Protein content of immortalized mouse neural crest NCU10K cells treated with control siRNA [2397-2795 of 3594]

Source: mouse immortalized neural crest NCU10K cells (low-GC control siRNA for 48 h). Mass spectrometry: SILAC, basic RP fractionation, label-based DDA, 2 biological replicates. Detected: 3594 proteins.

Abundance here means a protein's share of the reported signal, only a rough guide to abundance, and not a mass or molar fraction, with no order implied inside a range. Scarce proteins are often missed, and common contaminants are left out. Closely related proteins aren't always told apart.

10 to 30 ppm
• Aamdc
• Abcc1
• Abcd1
• Abi1
• Acad11
• Acot13
• Acp2
• Acyp1
• Adnp
• Adprs
• Afap1l2
• Agk
• Agpat5
• Ahcyl2
• Akap13
• Akr1e2
• Akt1s1
• Aldh3a2
• Amacr
• Anapc5
• Anapc7
• Ankrd50
• Ap3m1
• Araf
• Arhgap5
• Arhgef12
• Arl8a
• Armc10
• Arrb1
• Aspa
• Atp6v1f
• Atrn
• Bccip
• Bpnt2
• Brcc3
• Brix1
• Cadm1
• Cc2d1b
• Ccar2
• Ccdc93
• Cd47
• Cdc23
• Cdk5
• Cdk7
• Cdk9
• Cdkn2aip
• Cdkn2b
• Cggbp1
• Chkb
• Chmp2a
• Ciao2b
• Cisd3
• Ckap2
• Cmc2
• Cntn1
• Coa3
• Col1a2
• Cox7a2l
• Cpsf2
• Cpsf7
• Cttnbp2nl
• Custos
• Czib
• Dag1
• Dbn1
• Dcaf7
• Ddt
• Ddx20
• Ddx50
• Dennd10
• Dglucy
• Dhcr7
• Dhx29
• Diablo
• Dido1
• Dis3
• Dnttip2
• Dock5
• Dph5
• Dtd2
• Efemp1
• Eif4a2
• Eipr1
• Emg1
• Ephb3
• Erbin
• Esyt2
• Exosc1
• Fbxo6
• Fbxo7
• Frmd4a
• Fth1
• Fundc2
• Gabpa
• Gatd1
• Gclc
• Gfm2
• Gid8
• Gipc1
• Glb1
• Gltp
• Gnao1
• Gnl1
• Golga5
• Gopc
• Gorab
• Grhpr
• Gsk3a
• Gstm2/Gstm7/Gstm6/…
• Gtf2b
• Gtf2e1
• Gtf2f1
• Gtpbp4
• Hagh
• Heatr1
• Hgh1
• Hip1r
• Hmgcl
• Hmmr
• Hs2st1
• Hsbp1
• Idi1
• Ikbip
• Ikbkb
• Il1rap
• Il6st
• Irgq
• Isoc1
• Itprid2
• Itsn1
• Jmjd6
• Kank2
• Kcmf1
• Kif1b
• Kifbp
• Kpna1
• Lamtor2
• Lancl2
• Luzp1
• Macroh2a2
• Maged1
• Mak16
• Map1a
• Map1lc3b/Map1lc3a
• Map4k4
• Map7d1
• Marchf5
• Marcks
• Mcat
• Mcmbp
• Mecp2
• Mettl16
• Mfap1
• Mff
• Mfn1
• Mfsd10
• Mia2
• Micos13
• Mindy1
• Minpp1
• Mlycd
• Mms19
• Mnat1
• Mon2
• Morf4l2
• Mphosph10
• Mre11
• Mrpl1
• Mrpl10
• Mrpl11
• Mrpl15
• Mrpl2
• Mrpl23
• Mrpl28
• Mrpl38
• Mrpl39
• Mrpl44
• Mrps30
• Mrps34
• Mrps7
• Mtarc2
• Mtx2
• Mvb12a
• Mvd
• Mxra7
• Mxra8
• Mylk
• Myo1e
• Nat10
• Ncapg
• Ncstn
• Ndc1
• Ndufa7
• Ndufb3
• Ndufb5
• Ndufs7
• Necap1
• Nek7
• Ngly1
• Nisch
• Nmd3
• Nol6
• Nras
• Nrp2
• Ntm
• Nubp2
• Nudt19
• Nup188
• Nup43
• Nup58
• Nup85
• Oga
• Optn
• Ovca2
• Palm
• Parn
• Pcbd2
• Pdcd11
• Pdcl
• Pdia5
• Pdxp
• Pepd
• Pex14
• Pex39
• Pex5
• Pgam5
• Phpt1
• Plin2
• Pml
• Pmm1
• Pnkp
• Pola2
• Polr2c
• Polr2i
• Ppfibp2
• Ppig
• Ppp1cc
• Ppp1r12c
• Ppp1r18
• Ppp2r5e
• Ppp4r1
• Ppp6r1
• Ppt1
• Prc1
• Prkacb
• Prkag1
• Prp4k
• Prpf38a
• Prpf38b
• Prps1
• Psmd10
• Psme2
• Psme4
• Psmg2
• Psmg3
• Psmg4
• Ptp4a2/Ptp4a1
• Ptpn12
• Pttg1ip
• Pwp1
• Q9CYI0 (Protein Njmu-R1)
• Qsox2
• Qtrt1
• Rab31
• Rab5a
• Rab5b
• Rabep2
• Rabggta
• Rabif
• Rasa1
• Rbm10
• Rbm22
• Rbm42
• Rbm5
• Rbms1
• Rex1bd
• Rfc1
• Rfc3
• Rgn
• Rnf2
• Rnf20
• Rnf7
• Rpf2
• Rpl36a
• Rpp30
• Rps29
• Rrp12
• Rrp15
• Rwdd1
• Rwdd4
• Saal1
• Safb2
• Sap18
• Sars2
• Scarb1
• Sccpdh
• Scly
• Sec61a1
• Sec62
• Senp3
• Shc1
• Sik3
• Slc12a4
• Slc25a22/Slc25a18
• Slc27a4
• Slc35f6
• Slc7a6
• Smap1
• Smarcd2
• Smpd2
• Specc1
• Specc1l
• Spryd4
• Srp9
• Srpk1
• Stau1
• Stk10
• Stk3
• Stx12
• Stx5
• Stx7
• Stxbp2
• Sugp1
• Tab1
• Tacc1
• Tars2
• Tbc1d23
• Tbk1
• Tg
• Thoc1
• Thoc3
• Thumpd3
• Timm10
• Timm10b
• Timm23
• Tk1
• Tmco1
• Tmed1
• Tmed3
• Tmem11
• Tmem214
• Tpbg
• Trappc4
• Trim32
• Trim56
• Trip13
• Trmt10c
• Tsen15
• Tsr1
• Tsr2
• Tssc4
• Ttc33
• Ttc9c
• Tyms
• Uap1
• Uba5
• Uba6
• Ube2h
• Ubr5
• Unc119b
• Urod
• Utp4
• Vamp8
• Vat1
• Vcpip1
• Vma22
• Vps13c
• Vps37c
• Vps51
• Vwa8
• Wasf2
• Washc2
• Washc4
• Wbp2
• Wdr82
• Wtap
• Wwp2
• Ythdf1
• Zbtb8os
• Zswim6/Zswim5

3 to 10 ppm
• Ca13
• Cbx1
• Chmp3
• Fkbp5
• Fnbp1l
• Gyg1
• H6pd
• Lactb
• Lemd3
• Mpdu1
• Mrpl18
• Ncdn
• Osbpl3
• Pum1
• Shoc2
• Srsf4
• Sumf2
• Taf10
• Zc3h14